Title: CELE_Y69A2AL.2 – Phospholipase A(2) in Caenorhabditis elegans [Q3V5J7]

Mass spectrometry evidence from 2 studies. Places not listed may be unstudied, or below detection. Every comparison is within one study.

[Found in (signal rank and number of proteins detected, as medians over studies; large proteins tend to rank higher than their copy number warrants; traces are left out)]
• adult worm  rank 1200 of 1900 (1 study)

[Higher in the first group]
• adult day 10 vs adult day 5 [single whole adult Caenorhabditis elegans worms]: 3.9-fold (n=10)
• UV-B (60 mJ/cm2, 6 h) vs mock treatment [whole L1 larvae of Caenorhabditis elegans (wild type N2)]: 54-fold (n=5)
• UV-B (60 mJ/cm2, 6 h) vs mock treatment [whole L1 larvae of Caenorhabditis elegans lin-52(n771) mutants]: 22-fold (n=5)

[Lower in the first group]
• mobility class C vs mobility class A [single whole aged Caenorhabditis elegans worms]: 2.3-fold (n=10)